Mitochondrial Ribosomal Protein, Large (mrpl-55) in Caenorhabditis elegans

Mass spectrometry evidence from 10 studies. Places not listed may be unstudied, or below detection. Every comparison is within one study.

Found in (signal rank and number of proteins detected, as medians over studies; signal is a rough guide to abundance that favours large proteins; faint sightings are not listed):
- young adult | no. 2300 of 5400 (1 study)
- whole body | no. 2400 of 5100 (4 studies, 2100 to 2500)
- whole animal | no. 2500 of 5000 (3 studies, 2200 to 4100)
- whole organism | no. 2600 of 4500 (2 studies, 2300 to 2900)